UGT90A1 (UDP-glycosyltransferase 90A1) in Arabidopsis thaliana

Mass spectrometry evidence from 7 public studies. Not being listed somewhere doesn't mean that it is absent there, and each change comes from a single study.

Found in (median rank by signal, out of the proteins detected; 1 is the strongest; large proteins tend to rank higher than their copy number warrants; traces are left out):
seed  no. 1800 of 7800 (1 study)
dry seed  no. 1800 of 2800 (1 study)
root  no. 4400 of 7600 (3 studies, 2900 to 5100)

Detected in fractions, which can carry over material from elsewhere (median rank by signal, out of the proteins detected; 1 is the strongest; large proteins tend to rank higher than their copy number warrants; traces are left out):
seed, monosomes  no. 1600 of 6300 (1 study)
seed, polysomes  no. 1900 of 6400 (1 study)

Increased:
Cvi-0 vs Col-0, imbibed seeds, monosomal fraction, in seeds of Arabidopsis thaliana accession Cvi-0 vs seeds of Arabidopsis thaliana accession Col-0: 4.8x (n=3)
Cvi-0 vs Col-0, imbibed seeds, polysomal fraction, in seeds of Arabidopsis thaliana accession Cvi-0 vs seeds of Arabidopsis thaliana accession Col-0: 3.1x (n=3)
nitrogen starvation vs control with nitrogen, in atg7 knockout, in Arabidopsis thaliana plants: 6.8x (n=4)
nitrogen starvation vs control with nitrogen, in atg8 nine-gene mutant, in Arabidopsis thaliana plants: quantified only in atg8 N starvation (n=4)